**PLCH1 – 1-phosphatidylinositol 4,5-bisphosphate phosphodiesterase eta-1 in Homo sapiens [Q4KWH8]**

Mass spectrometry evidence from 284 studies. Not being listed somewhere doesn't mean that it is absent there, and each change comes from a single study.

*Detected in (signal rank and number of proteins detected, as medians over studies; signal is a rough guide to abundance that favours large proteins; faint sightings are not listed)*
enteroids [no. 480 of 6300 (1 study)]
synovial fluid [no. 150 of 490 (1 study)]
colon goblet cells [no. 710 of 6800 (1 study)]
iPSC-derived microglia [no. 710 of 5000 (2 studies, 390 to 1000)]
RPMI 8226 cells [no. 420 of 1600 (1 study)]
D283 Med cells [no. 1100 of 9600 (1 study)]
bronchoalveolar lavage fluid [no. 810 of 4600 (1 study)]
intestinal epithelial cell monolayers [no. 970 of 5500 (1 study)]
colon organoids [no. 1200 of 7500 (1 study)]
coronary artery endothelial cells [no. 1000 of 4800 (2 studies, 930 to 1100)]
A431 cells [no. 1300 of 8000 (2 studies)]
SK-MEL-147 cells [no. 1300 of 8000 (1 study)]
placenta [no. 750 of 2500 (1 study)]
pancreas [no. 1100 of 5400 (2 studies, 1100 to 1200)]
SaOS-2 cells [no. 1200 of 5400 (2 studies, 180 to 2200)]
transplanted colon organoids [no. 1100 of 4700 (1 study)]
BLM cells [no. 1500 of 7700 (1 study)]
MO3.13 cells [no. 710 of 1700 (1 study)]
iPSC-derived midbrain progenitor cells [no. 1400 of 6700 (1 study)]
ovarian tumor [no. 1600 of 7700 (2 studies, 600 to 2600)]
neuroblastoma cells [no. 530 of 800 (1 study)]
hematopoietic stem cells [no. 1100 of 3500 (1 study)]
embryoid bodies [no. 1900 of 9500 (1 study)]
trophectoderm-like cells [no. 1800 of 8600 (1 study)]
mesangial cells [no. 1600 of 6800 (1 study)]
cholangiocytes [no. 1700 of 7500 (1 study)]
SK-MEL-2 cells [no. 1800 of 8000 (1 study)]
low-density neutrophils [no. 1100 of 3200 (1 study)]
hTERT RPE-1 cells [no. 740 of 1300 (1 study)]
embryonic stem cells [no. 1900 of 9000 (3 studies, 1600 to 2700)]
foreskin fibroblasts [no. 2000 of 9000 (1 study)]
imBMEP-A cells [no. 1200 of 3500 (1 study)]
KM12C cells [no. 1700 of 6800 (1 study)]
KM12SM cells [no. 1700 of 6700 (1 study)]
LPS141 cells [no. 1700 of 6600 (1 study)]
skin mast cells [no. 1200 of 2900 (1 study)]
primary hepatocytes [no. 1600 of 5400 (2 studies, 920 to 2300)]
SW620 cells [no. 1800 of 6700 (2 studies, 840 to 2900)]
NCI-H2030 cells [no. 2100 of 7900 (1 study)]
AGS cells [no. 1900 of 6500 (2 studies, 1100 to 2700)]
platelets [no. 1400 of 3800 (2 studies, 680 to 2200)]
NCI-H1975 cells [no. 2100 of 7900 (1 study)]
1321N1 cells [no. 2500 of 11000 (1 study)]
monocyte-derived macrophages [no. 1900 of 5900 (3 studies, 1200 to 2500)]
patient-derived glioblastoma cells [no. 1600 of 4100 (1 study)]
A2780 cells [no. 2200 of 7600 (2 studies, 2000 to 2400)]
SK-MEL-28 cells [no. 2700 of 11000 (1 study)]
sperm [no. 1600 of 4000 (3 studies, 1200 to 1700)]
thoracic aorta [no. 2100 of 6800 (1 study)]
NCI-H660 cells [no. 2500 of 9500 (1 study)]
iPSC-derived neurons [no. 2200 of 6900 (3 studies, 1600 to 2400)]
EA.hy926 cells [no. 2400 of 7900 (2 studies, 2300 to 2400)]
HepG2 cells [no. 2400 of 7800 (7 studies, 740 to 4500)]
LS180 cells [no. 2800 of 11000 (1 study)]
22Rv1 cells [no. 2200 of 6300 (4 studies, 790 to 4900)]
colorectal tumor [no. 2700 of 10000 (1 study)]
LNCaP cells [no. 2400 of 7700 (2 studies, 1900 to 2900)]
COR-L24 cells [no. 2600 of 8500 (1 study)]
A375 cells [no. 2200 of 6000 (5 studies, 1600 to 3400)]
Calu-3 cells (Homo sapiens with Severe acute respiratory syndrome coronavirus 2) [no. 2500 of 7500 (2 studies, 1600 to 3300)]
iPSC-derived astrocytes [no. 2400 of 6800 (2 studies, 880 to 3800)]
OECM-1 cells [no. 2300 of 6700 (1 study)]
Jurkat cells [no. 2500 of 7500 (3 studies, 2400 to 4700)]
A549 cells (Homo sapiens with Simian adenovirus Y25 with Severe acute respiratory syndrome coronavirus 2) [no. 2300 of 6400 (1 study)]
K562 cells [no. 2500 of 7200 (6 studies, 1400 to 3300)]
U-87 MG cells [no. 2600 of 7900 (2 studies, 470 to 4800)]
KM12 cells [no. 2500 of 6700 (1 study)]
SK-BR-3 cells [no. 2300 of 5700 (2 studies, 1100 to 3500)]
iPSC-derived neuronal cells [no. 2600 of 7600 (1 study)]
H1944 cells [no. 1700 of 2700 (1 study)]
lung [no. 3100 of 8800 (3 studies, 970 to 7300)]
liver metastasis [no. 2800 of 7000 (1 study)]
fibroblasts [no. 2900 of 7500 (2 studies, 1100 to 4600)]
cerebral organoids [no. 2600 of 6100 (5 studies, 1300 to 4400)]
neutrophils [no. 1800 of 2800 (1 study)]
KYSE-270 cells [no. 3100 of 8300 (1 study)]
KMS-34 cells [no. 2300 of 4700 (1 study)]
TT cells [no. 3100 of 8100 (1 study)]
BJ-5ta cells [no. 2800 of 6400 (1 study)]
MDA-MB-231 cells [no. 2700 of 5600 (7 studies, 680 to 3900)]
SW1463 cells [no. 3300 of 8600 (1 study)]
HCT116 cells [no. 3100 of 7500 (6 studies, 1100 to 5600)]
MCF7 cells [no. 3100 of 7300 (7 studies, 2600 to 6200)]
PEO1 cells [no. 2800 of 6300 (1 study)]
HEK293 cells [no. 3200 of 7700 (15 studies, middle half 1300 to 4400)]
N/TERT-1 keratinocytes [no. 3000 of 6900 (1 study)]
Huh7 cells [no. 3600 of 9200 (2 studies, 2000 to 5100)]
PC-3 cells [no. 3100 of 7200 (4 studies, 1500 to 3900)]
vertebra [no. 2800 of 5700 (1 study)]
iPSC-derived dopaminergic neurons [no. 3500 of 8800 (1 study)]
brain organoids (Homo sapiens with Oropouche virus) [no. 2700 of 5200 (1 study)]
glioblastoma cells [no. 3100 of 6900 (2 studies, 2400 to 3900)]
skull [no. 2700 of 5100 (1 study)]
skeletal muscle myotubes [no. 2300 of 3600 (1 study)]
HUVEC [no. 3100 of 6500 (3 studies, 2400 to 3300)]
iPSC-derived retinal pigment epithelium [no. 3300 of 7600 (1 study)]
MIA PaCa-2 cells [no. 3200 of 6800 (3 studies, 2200 to 4100)]
iPSC-derived midbrain dopaminergic neurons [no. 3200 of 6800 (2 studies, 1700 to 4700)]
iPSC-derived cardiac cells [no. 3200 of 6800 (1 study)]
left ventricle [no. 2400 of 3800 (1 study)]
choroid plexus organoids [no. 3100 of 6300 (1 study)]
craniopharyngioma [no. 2400 of 3600 (1 study)]
melanoma [no. 3400 of 7400 (2 studies, 2200 to 4600)]
HAP1 cells [no. 3400 of 7100 (9 studies, middle half 1600 to 3900)]
colorectal cancer organoids [no. 3300 of 6200 (1 study)]
PNT1A cells [no. 3000 of 5300 (1 study)]
cancer cell lines [no. 3600 of 7300 (1 study)]
A549 cells [no. 3600 of 7500 (11 studies, middle half 2900 to 4200)]
OVCAR-8 cells [no. 3400 of 6600 (1 study)]
fibroblasts (Homo sapiens with human cytomegalovirus) [no. 3400 of 6600 (1 study)]
HT-29 cells [no. 4100 of 9400 (2 studies, 1700 to 6400)]
iPSC-derived neural cells [no. 3900 of 8300 (1 study)]
iPSC-derived astrocytes (Homo sapiens with JC polyomavirus) [no. 3800 of 7600 (1 study)]
white matter [no. 3600 of 6900 (1 study)]
MDA-MB-468 cells [no. 4500 of 11000 (1 study)]
RKO cells [no. 3800 of 7400 (1 study)]
SW480 cells [no. 3700 of 6900 (3 studies, 2300 to 3900)]
DLD-1 cells [no. 4200 of 8900 (3 studies, 2900 to 5000)]
prostate cancer cells [no. 4100 of 8400 (2 studies, 3300 to 4900)]
SU.86.86 cells [no. 4000 of 7900 (1 study)]
colorectal adenoma [no. 3200 of 5200 (2 studies, 2900 to 3600)]
GAMG cells [no. 3900 of 7400 (1 study)]
MRC-5 cells (Homo sapiens with Simian adenovirus Y25 with Severe acute respiratory syndrome coronavirus 2) [no. 3500 of 5900 (1 study)]
neural progenitor cells [no. 4000 of 7500 (2 studies, 3900 to 4100)]
germinal vesicle oocytes [no. 3600 of 6000 (1 study)]
exocrine pancreas parenchyma [no. 3600 of 5900 (1 study)]
T47D cells [no. 3600 of 5900 (3 studies, 2000 to 4700)]
HFFF-TERT fibroblasts (Homo sapiens with Human betaherpesvirus 5) [no. 4100 of 7800 (1 study)]
SNU-C5 cells (Homo sapiens with Escherichia coli) [no. 4500 of 9100 (1 study)]
T-REx-293 cells [no. 3900 of 7100 (2 studies, 2200 to 5700)]
SUM159PT cells [no. 3600 of 5600 (1 study)]
medulloblastoma [no. 4000 of 7200 (1 study)]
MEL202 R625G-DEG cells [no. 4200 of 7900 (1 study)]
SNU-C5 cells [no. 4300 of 8000 (1 study)]
stem cell-derived cerebral organoids [no. 3600 of 5600 (1 study)]
LP-1 cells [no. 4400 of 8100 (1 study)]
induced pluripotent stem cells [no. 4300 of 7900 (11 studies, middle half 3700 to 5400)]
THP-1 macrophages (Homo sapiens with Vaccinia virus) [no. 4100 of 7200 (1 study)]
OV231 cells [no. 4100 of 7200 (1 study)]
OPM-2 cells [no. 4400 of 8100 (1 study)]
THP-1 macrophages [no. 4000 of 6300 (2 studies, 3400 to 4500)]
cultured cancer cells [no. 4500 of 8300 (1 study)]
pelvis [no. 3700 of 5400 (1 study)]
iPSC-derived myoblasts [no. 3800 of 5700 (1 study)]
HEK293T cells [no. 4500 of 7700 (6 studies, 1500 to 6400)]
MRC-5 cells [no. 3900 of 5900 (1 study)]
HFFF-TERT fibroblasts (Homo sapiens with Vaccinia virus) [no. 4400 of 6900 (2 studies, 3900 to 4800)]
gastric cancer cell lines [no. 4500 of 7500 (1 study)]
induced neurons [no. 4600 of 7600 (3 studies, 770 to 5700)]
HaCaT cells [no. 5000 of 9000 (2 studies, 4800 to 5200)]
CD4+ T cells [no. 4600 of 7700 (1 study)]
2-cell embryo [no. 4100 of 6100 (1 study)]
glioma stem cells [no. 4900 of 8500 (2 studies, 4700 to 5100)]
GP2d cells [no. 4200 of 6200 (1 study)]
HFFF-TERT fibroblasts [no. 4400 of 6900 (2 studies, 3900 to 4900)]
SH-SY5Y cells [no. 5000 of 8200 (6 studies, 1700 to 6400)]
fibroblasts (Homo sapiens with Murine respirovirus) [no. 4700 of 7300 (1 study)]
GSC456 glioblastoma stem cells [no. 4600 of 7000 (1 study)]
OVCAR-3 cells [no. 4900 of 7300 (3 studies, 1400 to 7000)]
retinal pigment epithelium [no. 4800 of 7100 (1 study)]
BT-474 cells [no. 5100 of 8000 (2 studies, 3600 to 6600)]
iPSC-derived macrophages [no. 5600 of 9100 (1 study)]
KBM-7 cells [no. 5200 of 7500 (1 study)]
Huh7 cells (Homo sapiens with Severe acute respiratory syndrome coronavirus 2) [no. 5200 of 7600 (1 study)]
HT-1080 cells [no. 5500 of 8200 (1 study)]

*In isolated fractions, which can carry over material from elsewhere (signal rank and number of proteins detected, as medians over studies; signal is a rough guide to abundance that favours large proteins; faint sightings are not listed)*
MRC-5 cells, membranes [no. 180 of 870 (1 study)]
ASC52telo cells, extracellular vesicles [no. 410 of 3700 (1 study)]
blood plasma, depleted of abundant proteins [no. 430 of 2600 (2 studies, 260 to 600)]
MDA-MB-231 cells, mitochondria [no. 400 of 2100 (1 study)]
T47D cells, mitochondria [no. 530 of 2100 (1 study)]
angular gyrus, sarkosyl-insoluble fraction [no. 1100 of 7500 (1 study)]
foreskin fibroblasts, cytoplasm [no. 1200 of 5900 (1 study)]
A549 cells, early endosomes (Homo sapiens with Influenza A virus) [no. 2000 of 7400 (1 study)]

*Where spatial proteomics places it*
nucleus (UniProt gives cytoplasm and membrane) [NCI-H1568 cells]
endoplasmic reticulum/sarcoplasmic reticulum (UniProt gives cytoplasm and membrane) [iPSC-CMs]
endoplasmic reticulum (UniProt gives cytoplasm and membrane) [A549 cells]

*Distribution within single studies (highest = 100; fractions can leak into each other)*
endometrium cancer cell lines 100, central nervous system cancer cell lines 94, thyroid cancer cells 76, liver cancer cell lines 67, down to autonomic ganglia cancer cell lines 33
LCC2 cells 100, SK-BR-3 cells 94, MCF7 cells 58, HCC1187 cells 52, down to BT-549 cells 27
T47D cells 100, HCC1419 cells 74, CAL-51 cells 53, MCF7 cells 51, down to BT-20 cells 24
HCC1599 cells 100, HCC2157 cells 94, MDA-MB-453 cells 76, MDA-MB-231 cells 51, down to BT-549 cells 34
RPMI-7951 cells 100, SH-4 cells 80, A375 cells 78, SK-MEL-3 cells 56, down to SK-MEL-1 cells 20
CCRF-CEM cells 100, MOLT-13 cells 63, DND-41 cells 58, MHH-CALL-2 cells 51, down to COG-LL-319h cells 13
A431 cells 100, SK-MEL-147 cells 93, BLM cells 76, LPS141 cells 67, down to K562 cells 28

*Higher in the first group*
22Rv1 prostate cancer cells vs benign RWPE-1 cells, both in MEM, in human 22Rv1 prostate cancer cells vs human RWPE-1 benign prostate epithelial cells: 3.5x (n=3)
triciribine (6 h) vs DMSO (6 h), in human ALL-SIL T-cell acute lymphoblastic leukemia cells: 1.4x (n=4)
term vs second trimester gestation, in extracellular vesicles isolated from human amniotic fluid: 3.4x (n=6)
ARDS vs healthy control, in sorted CD14++CD16- classical blood monocytes of adults: 4x (n=4)
prototypic OROV BeAn infection vs mock, in brain organoids derived from human induced pluripotent stem cells: 1.5x (n=3)
E326K GCase overexpression vs empty vector, in human Flp-In T-REx HEK293 cells inducibly expressing V5-FLAG-tagged GCase or empty vector: 2.2x (n=2)
L444P GCase overexpression vs empty vector, in human Flp-In T-REx HEK293 cells inducibly expressing V5-FLAG-tagged GCase or empty vector: 2x (n=2)
TSPAN2 overexpression vs CD63 overexpression, in extracellular vesicles from human HEK-293T cells: 1.7x (n=3)
MG132 vs DMSO in complete medium, in human HEK293T cells: 1.8x (n=4)
ATG12 knockout vs wild type, in human H9 embryonic stem cell-derived induced neurons at day 20 of differentiation: 1.4x (n=4)
day 4 of differentiation vs day 0 iPSCs, in human Ff-I01 iPSCs differentiated into hepatocyte-like cells in 2D culture: 2.1x (n=2)
day 7 of differentiation vs day 0 iPSCs, in human Ff-I01 iPSCs differentiated into hepatocyte-like cells in 2D culture: 2x (n=3)
day 9 of differentiation vs day 0 iPSCs, in human Ff-I01 iPSCs differentiated into hepatocyte-like cells in 2D culture: 1.6x (n=3)
day 11 of differentiation vs day 0 iPSCs, in human Ff-I01 iPSCs differentiated into hepatocyte-like cells in 2D culture: 2x (n=3); this study has 3 more such comparisons
LIN28A overexpression vs empty vector, in human K562 cells stably transduced with a lentiviral vector: 1.7x (n=3)
long-term estrogen-deprived (LTED) vs parental, both serum-starved and unstimulated, in human MCF7 breast cancer cells: 1.5x (n=3)
long-term estrogen-deprived (LTED) cells in their own estrogen-free medium vs parental cells in normal medium, in human MCF7 breast cancer cells: 1.5x (n=3)
tamoxifen-resistant (TAMR) cells with 4-hydroxytamoxifen vs parental cells in normal medium, in human MCF7 breast cancer cells: 1.6x (n=3)
interleukin-4 (M2a polarisation) vs M-CSF-only control, in surface proteins of human monocyte-derived macrophages differentiated in culture from CD14+ blood monocytes: 2.3x (n=2)
IFN-γ (24 h) vs no IFN-γ, both with PTP4A1 siRNA, in human NCI-H1944 lung adenocarcinoma cells: 1.3x (n=3)
5 uM brequinar (24 h) vs DMSO, in human PaTu-8988T pancreatic cancer cells: 1.6x (n=3)
PC3 prostate cancer cells vs benign RWPE-1 cells, both in MEM, in human PC3 prostate cancer cells vs human RWPE-1 benign prostate epithelial cells: 1.6x (n=3)
KSFM vs MEM culture medium in RWPE-1 cells, in human RWPE-1 benign prostate epithelial cells: 1.8x (n=3)
heterozygous USP7 knockout vs wild type, undifferentiated, in human SH-SY5Y neuroblastoma cells: 1.7x (n=3)
differentiated vs undifferentiated, wild type, in human SH-SY5Y neuroblastoma cells: 1.8x (n=3)
retinoic acid in 10% FBS for 6 days vs undifferentiated, in human SH-SY5Y neuroblastoma cells: 2.4x (n=3)
retinoic acid then retinoic acid plus TPA in 10% FBS for 6 days vs undifferentiated, in human SH-SY5Y neuroblastoma cells: 3.2x (n=3)
retinoic acid in 3% FBS for 6 days vs undifferentiated, in human SH-SY5Y neuroblastoma cells: 2.4x (n=3)
retinoic acid then retinoic acid plus TPA in 3% FBS for 6 days vs undifferentiated, in human SH-SY5Y neuroblastoma cells: 2.4x (n=3)
4 days vs 0 min of differentiation, in human pluripotent stem cells differentiating into cerebral organoids: 1.4x (n=4)
MVA infection (12 h) vs mock-infected (12 h), in PMA-differentiated human THP-1 macrophages: 1.5x (n=2)
MVA infection with cytosine arabinoside (12 h) vs mock-infected (12 h), in PMA-differentiated human THP-1 macrophages: 1.5x (n=2)
etoposide-resistant WERI-ETOR vs parental WERI-RB1, in human WERI-RB1 retinoblastoma cells: 1.7x (n=5)

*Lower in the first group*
day 25 vs day 0 of differentiation, in human cerebral organoids derived from stem cells: 1.4x (n=4)
day 70 vs day 0 of differentiation, in human cerebral organoids derived from stem cells: 1.8x (n=4)
day 120 vs day 0 of differentiation, in human cerebral organoids derived from stem cells: 1.8x (n=4)
cortical organoids (IDMA medium) vs undifferentiated iPSCs, in 10-week cortical organoids differentiated from human induced pluripotent stem cells vs human induced pluripotent stem cells (UCLiOO017-A-1 line): 2.7x (n=3)
embryoid body differentiation vs undifferentiated stem cells, in embryoid bodies differentiated from human HS980 embryonic stem cells vs human HS980 embryonic stem cells: 1.4x (n=3)
neoplastic parenchyma vs histologically healthy acinar parenchyma, in microdissected parenchymal regions of pancreas from pancreatic ductal adenocarcinoma patients: 2.6x (n=9)
gefitinib-resistant HCC827/GR vs parental HCC827, in human HCC827 lung adenocarcinoma cells: 2.2x (n=3)
doxycycline-induced SPG7 E409Q vs uninduced (DMSO), in human HEK cells with inducible His-tagged SPG7: 1.5x (n=5)
ATP5PD knockout vs wild type, in human HEK293T cells: 1.6x (n=3)
induced hepatocytes vs iPSCs, both control, in induced hepatocytes differentiated from human iPSCs in culture vs human induced pluripotent stem cells: quantified only in iPSC control (n=5)
day 1 vs day 0 of neuronal differentiation, in H9 human embryonic stem cells differentiating into induced neurons by NGN2 induction: 1.7x (n=2)
day 2 vs day 0 of neuronal differentiation, in H9 human embryonic stem cells differentiating into induced neurons by NGN2 induction: 1.7x (n=2)
day 4 vs day 0 of neuronal differentiation, in H9 human embryonic stem cells differentiating into induced neurons by NGN2 induction: 1.5x (n=2)
day 6 vs day 0 of neuronal differentiation, in H9 human embryonic stem cells differentiating into induced neurons by NGN2 induction: 1.4x (n=2); this study has 2 more such comparisons
iPSC-derived endothelial cells (day 21) vs undifferentiated iPSCs, in human iPSC-derived endothelial cells vs human induced pluripotent stem cells: quantified only in iPSC (n=3)
day 3 of neuronal differentiation vs undifferentiated iPSCs, in human KOLF2.1J iPSCs differentiated into neurons in culture: 5x (n=5)
day 7 of neuronal differentiation vs undifferentiated iPSCs, in human KOLF2.1J iPSCs differentiated into neurons in culture: quantified only in day 0 (n=5)
day 1 vs day 0 of doxycycline-induced NGN3 differentiation, in human NGN3-inducible iPSC-derived neurons (NGN3m line) differentiated in culture: 1.9x (n=3)
day 3 vs day 0 of doxycycline-induced NGN3 differentiation, in human NGN3-inducible iPSC-derived neurons (NGN3m line) differentiated in culture: quantified only in Day 0 (n=3)
day 5 vs day 0 of doxycycline-induced NGN3 differentiation, in human NGN3-inducible iPSC-derived neurons (NGN3m line) differentiated in culture: quantified only in Day 0 (n=3)
chronic BRAF-inhibitor resistant vs parental, both DMSO-treated, in human K029A melanoma cells: 1.7x (n=3)
doxycycline-induced EWSR1-FLI1 knockdown vs untreated, in human MHH-ES-1 Ewing sarcoma cells with doxycycline-inducible EWSR1-FLI1 shRNA: 1.8x (n=3)
day 18 vs day 0 of neuronal induction, 2D culture, in human ReNcell neural stem cells differentiated into neurons: 1.4x (n=2)
enlarged cells vs contact-inhibited cells, both in palbociclib for 6 days, in human RPE1 cells arrested in G1 with palbociclib: 1.6x (n=3)
acidic pH 6.4 vs pH 7.4, both in hypoxia, in human SW1222 colorectal cancer cells: 1.5x (n=3)
temozolomide for 6 days vs untreated, in human U251 glioblastoma cells under continuous temozolomide treatment: 1.8x (n=5)
temozolomide for 10 days vs untreated, in human U251 glioblastoma cells under continuous temozolomide treatment: 2.4x (n=5)
temozolomide for 21 days vs untreated, in human U251 glioblastoma cells under continuous temozolomide treatment: 1.7x (n=5)
H2O2 (60 min) vs untreated, in chromatin fraction of human U2OS cells: quantified only in untreated (n=4)
reconditioning with whole blood vs decellularized, in tissue-engineered human veins: 1.5x (n=15)

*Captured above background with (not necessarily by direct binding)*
CAR-BirA BioID vs control construct, in streptavidin pull-downs from human 16HBE bronchial epithelial cells: quantified only in CAR-BirA (n=4)
RAF1 catalytic domain-TurboID vs GFP-TurboID, both in full medium, in streptavidin pull-downs of biotinylated proteins from human cells with doxycycline-inducible TurboID fusions: 4x (n=3)
anti-IGF2BP3 pull-down vs control IgG, tunicamycin, in anti-IGF2BP3 or control IgG immunoprecipitates from human HCT116 cells: quantified only in IGF2BP3 tunicamycin (n=3)
E326K GCase pull-down vs empty vector control, in anti-FLAG pull-downs from human Flp-In T-REx HEK293 cells inducibly expressing V5-FLAG-tagged GCase or empty vector: 16x (n=2)
L444P GCase pull-down vs empty vector control, in anti-FLAG pull-downs from human Flp-In T-REx HEK293 cells inducibly expressing V5-FLAG-tagged GCase or empty vector: 19x (n=2)
EPHB6-BirA*-FLAG pull-down vs YFP-BirA*-FLAG control, in streptavidin pull-downs from human Flp-In T-REx HEK293 cells expressing BirA* fusion proteins, treated with tetracycline and biotin: quantified only in EPHB6 bait (n=3)
LYN-miniTurbo pull-down vs GFP-miniTurbo, both DMSO, in streptavidin pull-downs of miniTurbo proximity labelling in human Flp-In T-REx 293 cells: 6.7x (n=3)
GFP-TRIB3 pull-down vs GFP alone, in anti-GFP pull-downs from human HEK293T cells transiently expressing GFP-fusion proteins: quantified only in TRIB3 WT (n=3)
GFP-TRIB3 N-terminal deletion pull-down vs GFP alone, in anti-GFP pull-downs from human HEK293T cells transiently expressing GFP-fusion proteins: quantified only in TRIB3 dN (n=3)
GFP-TRIB3 C-terminal deletion pull-down vs GFP alone, in anti-GFP pull-downs from human HEK293T cells transiently expressing GFP-fusion proteins: quantified only in TRIB3 dC (n=3)
miniTurbo-CSNK1G1 (30 min biotin) vs miniTurbo-V5 alone (60 min biotin), in streptavidin pull-downs from human HEK293T cells: quantified only in CK1γ1 bait (n=3)
miniTurbo-CSNK1G3 (30 min biotin) vs miniTurbo-V5 alone (60 min biotin), in streptavidin pull-downs from human HEK293T cells: quantified only in CK1γ3 bait (n=3)
EPHA2-BirA*-FLAG BioID vs YFP-BirA*-FLAG control, in streptavidin pull-downs from human HEK293 T-REx cells expressing BirA*-FLAG fusions, induced with tetracycline and treated with biotin: quantified only in EPHA2 BioID (n=3)
PRICKLE2 miniTurboID vs miniTurboID alone, in streptavidin pull-downs of biotinylated proteins from human HEK293 T-REx cells expressing miniTurboID-V5: 6.2x (n=5)
PRICKLE3 miniTurboID vs miniTurboID alone, in streptavidin pull-downs of biotinylated proteins from human HEK293 T-REx cells expressing miniTurboID-V5: 9.6x (n=5)

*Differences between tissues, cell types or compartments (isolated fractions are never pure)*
membrane/organelle fraction vs cytosol, resting cells, in Homo sapiens CD4+ T cells: 6.3x higher (n=3)
FOXJ1-positive vs FOXJ1-negative epithelium, in laser-microdissected epithelial cells from human fallopian tube lesions and high-grade serous carcinoma: 1.8x higher (n=25)

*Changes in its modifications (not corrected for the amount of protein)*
K1082 acetylation (Q4KWH8): HDAC3 knockout with catalytically inactive HDAC3 vs wild type, in human HAP1 cells: 1.7x higher (n=3)
S1012 phosphorylation (Q4KWH8): 10% serum (10 min) vs untreated, in human BT-474 cells: 1.7x lower (n=4)
S1012 phosphorylation (Q4KWH8): 10% serum (10 min) vs untreated, in human ML-1 cells: 1.8x lower (n=4)
S1012 phosphorylation (Q4KWH8): 8 days vs 0 min of differentiation, in human pluripotent stem cells differentiating into cerebral organoids: 2.3x higher (n=4)
S1059 phosphorylation (Q4KWH8): 10% serum (10 min) vs untreated, in human BT-474 cells: 170x lower (n=4)
S1302 phosphorylation (Q4KWH8): 10% serum (10 min) vs untreated, in human MIA PaCa-2 cells: 7.1x higher (n=4)
S1494 phosphorylation (Q4KWH8): HBSS starvation (1 h) vs fed DMEM, in human A549 cells: 2.3x higher (n=6)
S1494 phosphorylation (Q4KWH8): MRTX1257 (72 h) vs DMSO, in human NCI-H358 lung cancer cells: 1.5x lower (n=4)
S1535 phosphorylation (Q4KWH8): MRTX1257 (24 h) vs DMSO, in human NCI-H358 lung cancer cells: 1.6x higher (n=4)
S1535 phosphorylation (Q4KWH8): 10% serum (10 min) vs untreated, in human MIA PaCa-2 cells: 4.8x lower (n=4)
S1535 phosphorylation (Q4KWH8): 4 days vs 0 min of differentiation, in human pluripotent stem cells differentiating into cerebral organoids: 2.1x higher (n=4)
S1535 phosphorylation (Q4KWH8): 8 days vs 0 min of differentiation, in human pluripotent stem cells differentiating into cerebral organoids: 2.4x higher (n=4)
S1551 phosphorylation (Q4KWH8): 10% serum (10 min) vs untreated, in human BT-474 cells: 10x lower (n=4)
S923 phosphorylation (Q4KWH8): 4 days vs 0 min of differentiation, in human pluripotent stem cells differentiating into cerebral organoids: 2.4x higher (n=4)
S923 phosphorylation (Q4KWH8): 8 days vs 0 min of differentiation, in human pluripotent stem cells differentiating into cerebral organoids: 1.8x higher (n=4)
S970 phosphorylation (Q4KWH8): Salmonella infection (30 min) vs uninfected, in human HCT116 cells: 2.6x higher (n=3)
S970 phosphorylation (Q4KWH8): Salmonella infection (2 h) vs uninfected, in human HCT116 cells: 1.7x higher (n=3)
S970 phosphorylation (Q4KWH8): Salmonella infection for 2 h vs 30 min, in human HCT116 cells: 1.6x lower (n=3)
S970 phosphorylation (Q4KWH8): 8 days vs 0 min of differentiation, in human pluripotent stem cells differentiating into cerebral organoids: 1.4x higher (n=4)
T568 phosphorylation (Q4KWH8): MRTX1257 (72 h) vs DMSO, in human NCI-H358 lung cancer cells: 1.5x lower (n=4)
T568 phosphorylation (Q4KWH8): 4 days vs 0 min of differentiation, in human pluripotent stem cells differentiating into cerebral organoids: 1.5x higher (n=4)
T568 phosphorylation (Q4KWH8): MRTX1257 (24 h) vs DMSO, in human SW837 colorectal cancer cells: 1.3x higher (n=4)